## Toxoplasma gondii TGGT1_220240, Transmembrane protein

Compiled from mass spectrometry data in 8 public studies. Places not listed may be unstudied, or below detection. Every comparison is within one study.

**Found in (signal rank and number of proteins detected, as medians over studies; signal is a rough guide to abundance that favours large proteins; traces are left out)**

• cultured cells; #360 of 2600 (1 study)
• tachyzoites; #930 of 4400 (3 studies, 550 to 1100)

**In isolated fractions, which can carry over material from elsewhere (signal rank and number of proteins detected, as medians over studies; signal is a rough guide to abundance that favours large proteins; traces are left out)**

• tachyzoites, vesicle-depleted supernatant; #86 of 510 (1 study)
• tachyzoites, secreted proteins; #95 of 610 (1 study)
• tachyzoites, cytoskeleton; #200 of 980 (1 study)

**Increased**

• cultured human cells | Toxoplasma gondii infection vs uninfected | quantified only in infected (n=6)
• Toxoplasma gondii GT1 tachyzoites purified from infected human foreskin fibroblast cultures | iron depletion (deferoxamine) vs control | 2x (n=3)
• Toxoplasma gondii tachyzoites (RH dKU80 background) complemented with TgPRO, grown in human fibroblasts and isolated | 1% oxygen vs 21% oxygen, in parasites with RNA-binding-deficient TgPRO mutant | 1.5x (n=3)